**MCUR1 (Mitochondrial calcium uniporter regulator 1) in Chlorocebus sabaeus [A0A0D9R5C9]**

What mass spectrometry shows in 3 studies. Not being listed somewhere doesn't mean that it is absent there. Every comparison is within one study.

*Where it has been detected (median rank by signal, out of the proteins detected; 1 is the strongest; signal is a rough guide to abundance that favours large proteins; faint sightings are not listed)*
Vero E6 cells (Chlorocebus sabaeus with Severe acute respiratory syndrome coronavirus 2) — rank 2800 of 5200 (2 studies, 2700 to 2900)
Vero E6 cells — rank 3000 of 6100 (1 study)
COS-7 cells — rank 4400 of 7900 (1 study)